FACT complex subunit (supt16h.L) in Xenopus laevis

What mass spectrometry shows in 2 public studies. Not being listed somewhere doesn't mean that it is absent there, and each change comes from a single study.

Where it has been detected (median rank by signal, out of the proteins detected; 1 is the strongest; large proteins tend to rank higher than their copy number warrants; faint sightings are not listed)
oocytes: rank 820 of 5100 (1 study)

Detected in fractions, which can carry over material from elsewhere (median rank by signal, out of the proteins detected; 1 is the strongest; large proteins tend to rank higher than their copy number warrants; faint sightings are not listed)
egg extract, chromatin: rank 200 of 1200 (1 study)

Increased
UV-C (2000 J/m2) treated vs untreated sperm chromatin, both in mock-depleted extract [chromatin-bound proteins from sperm chromatin incubated in Xenopus laevis egg extract]: 2.9x (n=4)